Title: Early-onset Alzheimer's disease versus age-matched controls: human temporal cortex proteome [1-304 of 608]

Grey matter from the post-mortem middle temporal lobe of people with early-onset Alzheimer's disease (onset before about 65, death at 56 to 70) was compared with that of cognitively unimpaired donors of similar age. Alzheimer's disease brains carry amyloid-beta plaques, tau tangles, neuron and synapse loss, and reactive glia. A custom search entry captures amyloid-beta peptides.

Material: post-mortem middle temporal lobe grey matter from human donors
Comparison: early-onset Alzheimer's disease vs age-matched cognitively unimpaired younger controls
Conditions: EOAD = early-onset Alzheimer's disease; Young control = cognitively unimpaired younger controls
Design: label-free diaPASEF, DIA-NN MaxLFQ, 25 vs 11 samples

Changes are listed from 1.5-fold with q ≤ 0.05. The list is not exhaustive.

Of 5473 proteins tested, 538 were higher and 70 lower in “EOAD” than in “Young control”.

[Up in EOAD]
UNC13D Protein unc-13 homolog D [5.1×, 23/25 agree]
CD44 CD44 antigen [5×, 24/25 agree]
PRDX6 Peroxiredoxin-6 [4.6×, 25/25 agree]
ICAM1 Intercellular adhesion molecule 1 [4.6×, 25/25 agree]
TP53I3 Quinone oxidoreductase PIG3 [4.4×, 15/16 agree]
MESD LRP chaperone MESD [4.2×, 25/25 agree]
LGALS3 Galectin-3 [4×, 24/25 agree]
CAPG Macrophage-capping protein [4×, 25/25 agree]
BDH2 Dehydrogenase/reductase SDR family member 6 [4×, 25/25 agree]
DBI Acyl-CoA-binding protein [3.9×, 24/25 agree]
PNPO Pyridoxine-5'-phosphate oxidase [3.8×, 25/25 agree]
SMOC1 SPARC-related modular calcium-binding protein 1 [3.8×, 25/25 agree]
ENO1 Alpha-enolase [3.8×, 25/25 agree]
SH3BGRL Adapter SH3BGRL [3.7×, 24/25 agree]
FAH Fumarylacetoacetase [3.6×, 23/23 agree]
NCOR1 Nuclear receptor corepressor 1 [3.6×, 24/24 agree]
SOD1 Superoxide dismutase [Cu-Zn] [3.6×, 25/25 agree]
GMPR GMP reductase 1 [3.5×, 23/24 agree]
GFAP Glial fibrillary acidic protein [3.5×, 24/25 agree]
APCS Serum amyloid P-component [3.4×, 25/25 agree]
MTAP S-methyl-5'-thioadenosine phosphorylase [3.4×, 24/24 agree]
FABP5 Fatty acid-binding protein 5 [3.4×, 21/24 agree]
GRB2 Growth factor receptor-bound protein 2 [3.4×, 25/25 agree]
PHYHD1 Phytanoyl-CoA dioxygenase domain-containing protein 1 [3.3×, 25/25 agree]
QPRT Nicotinate-nucleotide pyrophosphorylase [carboxylating] [3.3×, 25/25 agree]
AKR1B1 Aldo-keto reductase family 1 member B1 [3.3×, 25/25 agree]
ASRGL1 Isoaspartyl peptidase/L-asparaginase [3.3×, 25/25 agree]
CSTB Cystatin-B [3.2×, 25/25 agree]
GLO1 Lactoylglutathione lyase [3.2×, 24/25 agree]
RBKS Ribokinase [3.2×, 17/17 agree]
NUTF2 Nuclear transport factor 2 [3.2×, 25/25 agree]
IDH1 Isocitrate dehydrogenase [NADP] cytoplasmic [3.1×, 25/25 agree]
CUTA Protein CutA [3.1×, 25/25 agree]
SRI Sorcin [3×, 24/25 agree]
IGHG2 Immunoglobulin heavy constant gamma 2 [3×, 24/25 agree]
GGCT Gamma-glutamylcyclotransferase [3×, 19/19 agree]
PPIA Peptidyl-prolyl cis-trans isomerase A [3×, 23/25 agree]
GNS N-acetylglucosamine-6-sulfatase [3×, 13/13 agree]
SUMO2 Small ubiquitin-related modifier 2 [3×, 23/25 agree]
TPPP3 Tubulin polymerization-promoting protein family member 3 [3×, 25/25 agree]
ESD S-formylglutathione hydrolase [2.9×, 25/25 agree]
LAP3 Cytosol aminopeptidase [2.9×, 25/25 agree]
GPT Alanine aminotransferase 1 [2.9×, 24/24 agree]
CA2 Carbonic anhydrase 2 [2.9×, 23/25 agree]
PPA1 Inorganic pyrophosphatase [2.9×, 24/25 agree]
HTRA1 Serine protease HTRA1 [2.9×, 25/25 agree]
HEBP2 Heme-binding protein 2 [2.9×, 25/25 agree]
ISOC1 Isochorismatase domain-containing protein 1 [2.9×, 25/25 agree]
FGF1 Fibroblast growth factor 1 [2.8×, 25/25 agree]
GLOD4 Glyoxalase domain-containing protein 4 [2.8×, 23/25 agree]
DNPH1 5-hydroxymethyl-dUMP N-hydrolase [2.8×, 21/25 agree]
HP Haptoglobin [2.8×, 21/25 agree]
HINT1 Adenosine 5'-monophosphoramidase HINT1 [2.7×, 24/25 agree]
TNC Tenascin [2.7×, 20/23 agree]
BBOX1 Gamma-butyrobetaine dioxygenase [2.7×, 25/25 agree]
FHL1 Four and a half LIM domains protein 1 [2.7×, 25/25 agree]
GPNMB Isoform of Q14956, Glycoprotein nmb [2.7×, 25/25 agree]
SQSTM1 Sequestosome-1 [2.7×, 25/25 agree]
NUDT5 ADP-sugar pyrophosphatase [2.7×, 24/25 agree]
PCBD1 Pterin-4-alpha-carbinolamine dehydratase [2.6×, 24/25 agree]
HDGF Hepatoma-derived growth factor [2.6×, 25/25 agree]
LACTB2 Endoribonuclease LACTB2 [2.6×, 24/25 agree]
THTPA Thiamine-triphosphatase [2.6×, 24/24 agree]
CPNE3 Copine-3 [2.6×, 23/25 agree]
UBC Isoform of P0CG48, Ubiquitin C [2.6×, 25/25 agree]
STIP1 Stress-induced-phosphoprotein 1 [2.6×, 25/25 agree]
MSN Moesin [2.5×, 25/25 agree]
NDP Norrin [2.5×, 23/24 agree]
ECHDC2 Enoyl-CoA hydratase domain-containing protein 2, mitochondrial [2.5×, 21/21 agree]
RIDA 2-iminobutanoate/2-iminopropanoate deaminase [2.5×, 21/25 agree]
PSPH Phosphoserine phosphatase [2.5×, 21/21 agree]
PTGR1 Prostaglandin reductase 1 [2.5×, 25/25 agree]
TANGO2 Transport and Golgi organization protein 2 homolog [2.5×, 25/25 agree]
LHPP Phospholysine phosphohistidine inorganic pyrophosphate phosphatase [2.5×, 25/25 agree]
SOD3 Extracellular superoxide dismutase [Cu-Zn] [2.5×, 25/25 agree]
PUDP Pseudouridine-5'-phosphatase [2.5×, 24/25 agree]
HSPB6 Heat shock protein beta-6 [2.5×, 24/25 agree]
C4A Isoform of P0C0L4, Complement C4-A [2.4×, 24/25 agree]
MIF Macrophage migration inhibitory factor [2.4×, 22/25 agree]
S100A6 Protein S100-A6 [2.4×, 21/24 agree]
PPA2 Inorganic pyrophosphatase 2, mitochondrial [2.4×, 24/25 agree]
BLVRB Flavin reductase (NADPH) [2.4×, 25/25 agree]
APP Amyloid-beta precursor protein [2.4×, 25/25 agree]
PRDX1 Peroxiredoxin-1 [2.4×, 25/25 agree]
GYG1 Glycogenin-1 [2.4×, 25/25 agree]
HPRT1 Hypoxanthine-guanine phosphoribosyltransferase [2.4×, 23/25 agree]
DDT D-dopachrome decarboxylase [2.4×, 23/25 agree]
SELENBP1 Methanethiol oxidase [2.4×, 25/25 agree]
PARK7 Parkinson disease protein 7 [2.4×, 24/25 agree]
IMPA1 Inositol monophosphatase 1 [2.4×, 24/25 agree]
MAPT Microtubule-associated protein tau [2.4×, 25/25 agree]
RENBP N-acylglucosamine 2-epimerase [2.3×, 24/25 agree]
GALM Galactose mutarotase [2.3×, 24/25 agree]
PLCD1 1-phosphatidylinositol 4,5-bisphosphate phosphodiesterase delta-1 [2.3×, 25/25 agree]
SNCG Gamma-synuclein [2.3×, 22/25 agree]
PNP Purine nucleoside phosphorylase [2.3×, 24/25 agree]
PRDX2 Peroxiredoxin-2 [2.3×, 25/25 agree]
FAHD2A Oxaloacetate tautomerase FAHD2A, mitochondrial [2.3×, 24/25 agree]
FKBP1A Peptidyl-prolyl cis-trans isomerase FKBP1A [2.3×, 23/25 agree]
METTL26 Methyltransferase-like 26 [2.3×, 23/24 agree]
FTL Ferritin light chain [2.3×, 25/25 agree]
NQO1 NAD(P)H dehydrogenase [quinone] 1 [2.3×, 24/24 agree]
CNN3 Calponin-3 [2.3×, 25/25 agree]
PRKG1 cGMP-dependent protein kinase 1 [2.3×, 25/25 agree]
CA1 Carbonic anhydrase 1 [2.3×, 23/25 agree]
ATOX1 Copper transport protein ATOX1 [2.3×, 25/25 agree]
AKR7A3 Aldo-keto reductase family 7 member A3 [2.3×, 25/25 agree]
IGHA1 Immunoglobulin heavy constant alpha 1 [2.3×, 23/25 agree]
S100A13 Protein S100-A13 [2.3×, 24/25 agree]
CTSB Cathepsin B [2.3×, 25/25 agree]
NQO2 Ribosyldihydronicotinamide dehydrogenase [quinone] [2.3×, 21/24 agree]
GSTP1 Glutathione S-transferase P [2.2×, 25/25 agree]
PCMT1 Protein-L-isoaspartate(D-aspartate) O-methyltransferase [2.2×, 24/25 agree]
PGAM4 Probable phosphoglycerate mutase 4 [2.2×, 23/25 agree]
ACAT2 Acetyl-CoA acetyltransferase, cytosolic [2.2×, 25/25 agree]
HINT2 Adenosine 5'-monophosphoramidase HINT2 [2.2×, 24/25 agree]
L3HYPDH Trans-3-hydroxy-L-proline dehydratase [2.2×, 21/23 agree]
PGM1 Phosphoglucomutase-1 [2.2×, 25/25 agree]
GMDS GDP-mannose 4,6 dehydratase [2.2×, 23/25 agree]
ETHE1 Persulfide dioxygenase ETHE1, mitochondrial [2.2×, 24/25 agree]
ASPA Aspartoacylase [2.2×, 23/24 agree]
ANO6 Anoctamin-6 [2.2×, 24/25 agree]
HSPB1 Heat shock protein beta-1 [2.2×, 25/25 agree]
NUDT3 Diphosphoinositol polyphosphate phosphohydrolase 1 [2.2×, 25/25 agree]
MPI Mannose-6-phosphate isomerase [2.2×, 24/25 agree]
GNPDA1 Glucosamine-6-phosphate deaminase 1 [2.2×, 25/25 agree]
PDLIM3 PDZ and LIM domain protein 3 [2.2×, 23/24 agree]
CSRP1 Cysteine and glycine-rich protein 1 [2.2×, 24/25 agree]
PSMB10 Proteasome subunit beta type-10 [2.2×, 13/14 agree]
GRHPR Glyoxylate reductase/hydroxypyruvate reductase [2.2×, 25/25 agree]
PFAS Phosphoribosylformylglycinamidine synthase [2.2×, 25/25 agree]
CZIB CXXC motif containing zinc binding protein [2.2×, 22/25 agree]
NADK2 NAD kinase 2, mitochondrial [2.2×, 24/25 agree]
TALDO1 Transaldolase [2.2×, 23/25 agree]
CPQ Carboxypeptidase Q [2.2×, 25/25 agree]
DUT Deoxyuridine 5'-triphosphate nucleotidohydrolase, mitochondrial [2.1×, 22/25 agree]
EZR Ezrin [2.1×, 25/25 agree]
INTS3 Integrator complex subunit 3 [2.1×, 20/22 agree]
BLVRA Biliverdin reductase A [2.1×, 23/25 agree]
ALDH9A1 4-trimethylaminobutyraldehyde dehydrogenase [2.1×, 25/25 agree]
CD109 CD109 antigen [2.1×, 25/25 agree]
ALB Albumin [2.1×, 22/25 agree]
ALDH7A1 Alpha-aminoadipic semialdehyde dehydrogenase [2.1×, 22/25 agree]
FABP7 Fatty acid-binding protein, brain [2.1×, 25/25 agree]
PCYT2 Ethanolamine-phosphate cytidylyltransferase [2.1×, 25/25 agree]
ARRB1 Beta-arrestin-1 [2.1×, 25/25 agree]
CRABP1 Cellular retinoic acid-binding protein 1 [2.1×, 24/25 agree]
ITPKB Inositol-trisphosphate 3-kinase B [2.1×, 24/25 agree]
NHERF1 Na(+)/H(+) exchange regulatory cofactor NHE-RF1 [2.1×, 25/25 agree]
PDXP Chronophin [2.1×, 25/25 agree]
GSS Glutathione synthetase [2.1×, 24/25 agree]
ERH Enhancer of rudimentary homolog [2.1×, 25/25 agree]
CALB2 Calretinin [2.1×, 21/25 agree]
ARHGDIA Rho GDP-dissociation inhibitor 1 [2.1×, 20/25 agree]
ARHGEF10 Rho guanine nucleotide exchange factor 10 [2.1×, 24/25 agree]
PGM3 Phosphoacetylglucosamine mutase [2.1×, 24/25 agree]
RBMXL1 RNA binding motif protein, X-linked-like-1 [2.1×, 22/24 agree]
HLA-DRA HLA class II histocompatibility antigen, DR alpha chain [2.1×, 19/20 agree]
ADH5 Alcohol dehydrogenase class-3 [2.1×, 25/25 agree]
NIF3L1 NIF3-like protein 1 [2.1×, 25/25 agree]
TXNL1 Thioredoxin-like protein 1 [2.1×, 25/25 agree]
CRK Adapter molecule crk [2.1×, 25/25 agree]
MDP1 Magnesium-dependent phosphatase 1 [2.1×, 23/25 agree]
PADI2 Protein-arginine deiminase type-2 [2.1×, 25/25 agree]
VAT1L Synaptic vesicle membrane protein VAT-1 homolog-like [2.1×, 25/25 agree]
AKR7A2 Aflatoxin B1 aldehyde reductase member 2 [2.1×, 25/25 agree]
RBMX RNA-binding motif protein, X chromosome [2.1×, 25/25 agree]
NT5C 5'(3')-deoxyribonucleotidase, cytosolic type [2.1×, 25/25 agree]
ISYNA1 Inositol-3-phosphate synthase 1 [2.1×, 25/25 agree]
ACBD7 Acyl-CoA-binding domain-containing protein 7 [2.1×, 24/25 agree]
PRR18 Proline-rich protein 18 [2.1×, 18/19 agree]
PFN1 Profilin-1 [2.1×, 24/25 agree]
PRDX5 Peroxiredoxin-5, mitochondrial [2.1×, 25/25 agree]
LZIC Protein LZIC [2.1×, 25/25 agree]
DDAH2 Putative hydrolase DDAH2 [2.1×, 25/25 agree]
PGD 6-phosphogluconate dehydrogenase, decarboxylating [2.1×, 25/25 agree]
VIM Vimentin [2.1×, 24/25 agree]
KHSRP Far upstream element-binding protein 2 [2×, 24/25 agree]
SCRN2 Secernin-2 [2×, 21/22 agree]
GNPDA2 Glucosamine-6-phosphate deaminase 2 [2×, 25/25 agree]
ECHS1 Enoyl-CoA hydratase, mitochondrial [2×, 23/25 agree]
COX6B1 Cytochrome c oxidase subunit 6B1 [2×, 25/25 agree]
UROD Uroporphyrinogen decarboxylase [2×, 24/25 agree]
CUTC Copper homeostasis protein cutC homolog [2×, 21/23 agree]
TPI1 Triosephosphate isomerase [2×, 25/25 agree]
PPIB Peptidyl-prolyl cis-trans isomerase B [2×, 23/25 agree]
ALAD Delta-aminolevulinic acid dehydratase [2×, 23/25 agree]
CMBL Carboxymethylenebutenolidase homolog [2×, 25/25 agree]
HSD17B10 3-hydroxyacyl-CoA dehydrogenase type-2 [2×, 24/25 agree]
HIBADH 3-hydroxyisobutyrate dehydrogenase, mitochondrial [2×, 25/25 agree]
SERPINB6 Isoform of P35237, Serpin family B member 6 [2×, 25/25 agree]
CBS Cystathionine beta-synthase [2×, 25/25 agree]
ANXA1 Annexin A1 [2×, 24/25 agree]
PDLIM4 PDZ and LIM domain protein 4 [2×, 24/25 agree]
CRPPA D-ribitol-5-phosphate cytidylyltransferase [2×, 24/25 agree]
DCPS m7GpppX diphosphatase [2×, 25/25 agree]
PTGR2 Prostaglandin reductase 2 [2×, 23/25 agree]
SCRN3 Secernin-3 [2×, 24/24 agree]
DTD1 D-aminoacyl-tRNA deacylase 1 [2×, 22/25 agree]
FN3KRP Ketosamine-3-kinase [2×, 24/25 agree]
SDC4 Syndecan-4 [2×, 24/25 agree]
CA8 Carbonic anhydrase-related protein [2×, 25/25 agree]
PPAT Amidophosphoribosyltransferase [2×, 25/25 agree]
BUB3 Mitotic checkpoint protein BUB3 [2×, 25/25 agree]
PEA15 Astrocytic phosphoprotein PEA-15 [2×, 25/25 agree]
PSAP Prosaposin [2×, 23/25 agree]
ECHDC1 Ethylmalonyl-CoA decarboxylase [2×, 25/25 agree]
CTSH Pro-cathepsin H [2×, 15/16 agree]
VAT1 Synaptic vesicle membrane protein VAT-1 homolog [2×, 25/25 agree]
SGSH N-sulphoglucosamine sulphohydrolase [2×, 24/25 agree]
SERPINB1 Leukocyte elastase inhibitor [2×, 25/25 agree]
HDHD2 Haloacid dehalogenase-like hydrolase domain-containing protein 2 [2×, 25/25 agree]
RGN Regucalcin [1.9×, 20/23 agree]
PHYKPL 5-phosphohydroxy-L-lysine phospho-lyase [1.9×, 23/24 agree]
PSAT1 Phosphoserine aminotransferase [1.9×, 25/25 agree]
GAA Lysosomal alpha-glucosidase [1.9×, 25/25 agree]
ACAA1 3-ketoacyl-CoA thiolase, peroxisomal [1.9×, 24/25 agree]
PNMA6F Paraneoplastic antigen Ma6F [1.9×, 19/19 agree]
RAD23B UV excision repair protein RAD23 homolog B [1.9×, 25/25 agree]
ENO2 Gamma-enolase [1.9×, 25/25 agree]
TXN Thioredoxin [1.9×, 22/25 agree]
EPB41 Protein 4.1 [1.9×, 25/25 agree]
FABP3 Fatty acid-binding protein, heart [1.9×, 18/25 agree]
SEPHS1 Selenide, water dikinase 1 [1.9×, 25/25 agree]
ALDH1A1 Aldehyde dehydrogenase 1A1 [1.9×, 22/25 agree]
NIT2 Omega-amidase NIT2 [1.9×, 20/25 agree]
APRT Adenine phosphoribosyltransferase [1.9×, 23/25 agree]
PSME2 Proteasome activator complex subunit 2 [1.9×, 25/25 agree]
HLA-DRB1 HLA class II histocompatibility antigen, DRB1 beta chain [1.9×, 20/22 agree]
PEF1 Peflin [1.9×, 21/25 agree]
PLBD2 Putative phospholipase B-like 2 [1.9×, 24/25 agree]
DECR1 2,4-dienoyl-CoA reductase [(3E)-enoyl-CoA-producing], mitochondrial [1.9×, 23/25 agree]
ENTPD2 Ectonucleoside triphosphate diphosphohydrolase 2 [1.9×, 22/25 agree]
PALLD Palladin [1.9×, 24/25 agree]

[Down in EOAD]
RPH3A Rabphilin-3A [2.7×, 25/25 agree]
NPTX2 Neuronal pentraxin-2 [2.6×, 18/20 agree]
MLIP Muscular LMNA-interacting protein [2.3×, 23/24 agree]
SYT12 Synaptotagmin-12 [2.2×, 25/25 agree]
OLFM1 Noelin [2.1×, 25/25 agree]
ACTN2 Alpha-actinin-2 [2.1×, 25/25 agree]
OLFM3 Noelin-3 [2×, 25/25 agree]
OLFM2 Noelin-2 [2×, 22/24 agree]
NRN1 Neuritin [2×, 23/25 agree]
CACNG3 Voltage-dependent calcium channel gamma-3 subunit [2×, 24/25 agree]
RASGRF1 Ras-specific guanine nucleotide-releasing factor 1 [1.8×, 25/25 agree]
GFRA2 GDNF family receptor alpha-2 [1.8×, 25/25 agree]
CACNG8 Voltage-dependent calcium channel gamma-8 subunit [1.8×, 25/25 agree]
KCNJ4 Inward rectifier potassium channel 4 [1.7×, 17/19 agree]
TPBG Trophoblast glycoprotein [1.7×, 23/25 agree]
SNX10 Sorting nexin-10 [1.7×, 11/11 agree]
LRRC73 Leucine-rich repeat-containing protein 73 [1.7×, 25/25 agree]
SLC16A7 Monocarboxylate transporter 2 [1.7×, 25/25 agree]
PCSK1 Neuroendocrine convertase 1 [1.7×, 23/24 agree]
SYNPO Synaptopodin [1.7×, 23/25 agree]
MRPL38 Large ribosomal subunit protein mL38 [1.6×, 24/25 agree]
SNX32 Sorting nexin-32 [1.6×, 24/25 agree]
STXBP2 Syntaxin-binding protein 2 [1.6×, 22/24 agree]
FAM89B Leucine repeat adapter protein 25 [1.6×, 19/23 agree]
MRPL4 Large ribosomal subunit protein uL4m [1.6×, 23/25 agree]
NGEF Ephexin-1 [1.6×, 23/25 agree]
PRMT8 Protein arginine N-methyltransferase 8 [1.6×, 24/24 agree]
SLC7A8 Large neutral amino acids transporter small subunit 2 [1.6×, 20/23 agree]
MAPK8 Mitogen-activated protein kinase 8 [1.6×, 20/22 agree]
CORO6 Isoform of Q6QEF8, Coronin [1.6×, 22/22 agree]
SLC4A10 Sodium-driven chloride bicarbonate exchanger [1.6×, 25/25 agree]
CDH10 Cadherin-10 [1.6×, 24/25 agree]
MVP Major vault protein [1.6×, 21/25 agree]
XAB2 Pre-mRNA-splicing factor SYF1 [1.6×, 13/14 agree]
PRR7 Proline-rich protein 7 [1.6×, 19/22 agree]
PHLPP2 PH domain leucine-rich repeat-containing protein phosphatase 2 [1.6×, 16/17 agree]
NMRAL1 NmrA-like family domain-containing protein 1 [1.6×, 19/25 agree]
ARC Activity-regulated cytoskeleton-associated protein [1.6×, 18/18 agree]
DGKI Diacylglycerol kinase iota [1.6×, 25/25 agree]
MT-ND1 NADH-ubiquinone oxidoreductase chain 1 [1.6×, 25/25 agree]
HCN1 Potassium/sodium hyperpolarization-activated cyclic nucleotide-gated channel 1 [1.6×, 25/25 agree]
GRK5 G protein-coupled receptor kinase 5 [1.6×, 21/21 agree]
CAMK1G Calcium/calmodulin-dependent protein kinase type 1G [1.6×, 22/24 agree]
HAPLN4 Hyaluronan and proteoglycan link protein 4 [1.6×, 24/25 agree]
CAMK4 Calcium/calmodulin-dependent protein kinase type IV [1.6×, 25/25 agree]
TTPAL Alpha-tocopherol transfer protein-like [1.6×, 24/25 agree]
PTPN5 Tyrosine-protein phosphatase non-receptor type 5 [1.6×, 24/25 agree]
GTPBP10 GTP-binding protein 10 [1.5×, 20/24 agree]
TIMM23 Mitochondrial import inner membrane translocase subunit Tim23 [1.5×, 24/25 agree]
PDE4A 3',5'-cyclic-AMP phosphodiesterase 4A [1.5×, 25/25 agree]
KIF5A Kinesin heavy chain isoform 5A [1.5×, 24/25 agree]
NDUFAF4 NADH dehydrogenase [ubiquinone] 1 alpha subcomplex assembly factor 4 [1.5×, 25/25 agree]
PMM1 Phosphomannomutase 1 [1.5×, 25/25 agree]
MRPL28 Large ribosomal subunit protein bL28m [1.5×, 23/25 agree]
PDK3 [Pyruvate dehydrogenase (acetyl-transferring)] kinase isozyme 3, mitochondrial [1.5×, 25/25 agree]
ITPKA Inositol-trisphosphate 3-kinase A [1.5×, 21/25 agree]
KIAA1549L UPF0606 protein KIAA1549L [1.5×, 24/25 agree]
C2CD4C C2 calcium-dependent domain-containing protein 4C [1.5×, 25/25 agree]
R3HDM2 Isoform of Q9Y2K5, R3H domain containing 2 [1.5×, 25/25 agree]
PRKCD Protein kinase C delta type [1.5×, 20/25 agree]
CBARP Voltage-dependent calcium channel beta subunit-associated regulatory protein [1.5×, 23/25 agree]
NDUFC2 NADH dehydrogenase [ubiquinone] 1 subunit C2 [1.5×, 25/25 agree]
CAMKK2 Calcium/calmodulin-dependent protein kinase kinase 2 [1.5×, 25/25 agree]
SH2D3C SH2 domain-containing protein 3C [1.5×, 21/22 agree]
NWD2 NACHT and WD repeat domain-containing protein 2 [1.5×, 23/25 agree]
NDUFB9 NADH dehydrogenase [ubiquinone] 1 beta subcomplex subunit 9 [1.5×, 25/25 agree]
ADAM11 Disintegrin and metalloproteinase domain-containing protein 11 [1.5×, 25/25 agree]
NDUFS3 NADH dehydrogenase [ubiquinone] iron-sulfur protein 3, mitochondrial [1.5×, 24/25 agree]
MRPL23 Large ribosomal subunit protein uL23m [1.5×, 21/25 agree]
NECTIN1 Nectin-1 [1.5×, 24/25 agree]

The amyloid-beta peptide entry rises about five-fold, along with reactive astrocyte and microglial proteins such as GFAP, CD44, galectin-3 and CAPG. Proteins tied to synaptic activity fall, including NPTX2, neuritin, rabphilin-3A, the noelins and the AMPA receptor auxiliary subunits CACNG3 and CACNG8. Because whole tissue was sampled, many of these changes may reflect loss of neurons and expansion of glia rather than regulation within cells.